T-complex protein 1 subunit gamma (PF3D7_1229500) in Plasmodium falciparum

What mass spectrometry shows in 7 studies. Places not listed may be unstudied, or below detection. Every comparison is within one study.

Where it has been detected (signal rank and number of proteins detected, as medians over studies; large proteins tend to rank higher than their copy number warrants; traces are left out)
cultured cells  no. 78 of 3500 (3 studies, 49 to 280)
stage V gametocytes  no. 150 of 2300 (1 study)
asexual blood stage (Plasmodium falciparum with Homo sapiens)  no. 310 of 5900 (1 study)
cultured cells (Plasmodium falciparum with Homo sapiens)  no. 290 of 2500 (1 study)
gametocytes  no. 500 of 4300 (1 study)

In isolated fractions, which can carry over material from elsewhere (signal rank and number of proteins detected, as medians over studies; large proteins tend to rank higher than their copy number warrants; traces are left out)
gametocytes, 45-60% sucrose fraction  no. 320 of 1700 (1 study)
gametocytes, 25-35% sucrose fraction  no. 330 of 1600 (1 study)
gametocytes, 35-45% sucrose fraction  no. 490 of 1700 (1 study)